clpA, ATPase and specificity subunit of ClpA-ClpP ATP-dependent serine protease, chaperone activity in Cupriavidus metallidurans

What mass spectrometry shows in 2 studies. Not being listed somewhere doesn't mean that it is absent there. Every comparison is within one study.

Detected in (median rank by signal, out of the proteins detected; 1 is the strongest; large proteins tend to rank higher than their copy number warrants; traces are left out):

cultured cells; no. 580 of 1900 (2 studies, 330 to 830)

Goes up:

Cupriavidus metallidurans CH34 cells in mineral water | copper (5 days) vs untreated | 2.3x (n=3)
Cupriavidus metallidurans CH34 cells in mineral water | copper ions (2 days) vs untreated | 2.1x (n=3)
Cupriavidus metallidurans CH34 cells in mineral water | copper ions (3 days) vs untreated | 2.4x (n=3)
Cupriavidus metallidurans CH34 cells in mineral water | copper ions (4 days) vs untreated | 5.9x (n=3)